Caenorhabditis elegans rsr-2 SRRM2 protein homolog rsr-2

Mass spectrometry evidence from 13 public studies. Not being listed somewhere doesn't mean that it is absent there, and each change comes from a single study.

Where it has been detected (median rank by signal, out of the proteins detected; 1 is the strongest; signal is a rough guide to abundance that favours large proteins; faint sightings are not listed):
- larva; no. 1000 of 3300 (1 study)
- dauer larva; no. 1000 of 3100 (1 study)
- young adult; no. 2500 of 5400 (1 study)
- whole body; no. 2700 of 5200 (5 studies, 2300 to 3400)
- whole animal; no. 3000 of 5500 (2 studies, 2400 to 3500)
- whole organism; no. 2900 of 5100 (3 studies, 2100 to 3000)
- L4 larva; no. 3800 of 6000 (1 study)

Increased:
- day 6 vs day 0, wild type — insoluble protein aggregates from Caenorhabditis elegans — 3.8-fold (n=3)

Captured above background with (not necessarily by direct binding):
- UV-crosslinked vs non-crosslinked oligo(dT) capture, wild type — oligo(dT) pull-downs from young adult wild-type Caenorhabditis elegans worms — 85-fold (n=2)
- UV-crosslinked vs non-crosslinked oligo(dT) capture, vhl-1(ok161) mutant — oligo(dT) pull-downs from young adult vhl-1(ok161) mutant Caenorhabditis elegans worms — 11-fold (n=2)